## Coiled-coil domain-containing protein 125 (Ccdc125) in Mus musculus [Q5U465]

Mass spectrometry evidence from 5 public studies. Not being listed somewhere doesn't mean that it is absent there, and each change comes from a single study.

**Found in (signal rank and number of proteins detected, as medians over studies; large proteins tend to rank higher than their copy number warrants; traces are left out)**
Hepa 1-6 cells; rank 3600 of 7800 (1 study)
bone marrow inflammatory monocytes; rank 3600 of 6700 (1 study)
hepatoma cells; rank 4800 of 8600 (1 study)

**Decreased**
GATA-2 -77 enhancer mutant vs wild type, in FACS-sorted blood progenitor cells from mice: 2.3-fold (n=3)
6-AN/Cys@ZIF-8 (24 h) vs untreated, in mouse Hepa1-6 hepatoma cells: 2.1-fold (n=4)

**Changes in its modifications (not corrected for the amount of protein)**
S56 phosphorylation (Q5U465): dexamethasone vs untreated, both insulin-stimulated, in mouse 3T3-L1 adipocytes differentiated in culture: 5.1-fold lower (n=4)
S56 phosphorylation (Q5U465): TNF vs untreated, both insulin-stimulated, in mouse 3T3-L1 adipocytes differentiated in culture: 2.5-fold lower (n=4)
S56 phosphorylation (Q5U465): TNF vs untreated, both unstimulated, in mouse 3T3-L1 adipocytes differentiated in culture: 2.5-fold lower (n=4)